lmf2a – Lipase maturation factor, Danio rerio

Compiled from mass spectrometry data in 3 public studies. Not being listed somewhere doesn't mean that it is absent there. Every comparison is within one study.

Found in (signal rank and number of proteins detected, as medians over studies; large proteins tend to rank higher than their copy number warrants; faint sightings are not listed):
  sperm [no. 3200 of 4700 (1 study)]
  liver [no. 3600 of 5200 (1 study)]
  PAC2 cells [no. 4000 of 6400 (1 study)]

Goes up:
  day 28 (late stationary phase) vs day 4 (early exponential phase) — zebrafish PAC2 embryonic cell line cultured cells — 2.1× (n=3)
  day 18 (early stationary phase) vs day 7 (mid-exponential phase) — zebrafish PAC2 embryonic cell line cultured cells — 2× (n=3)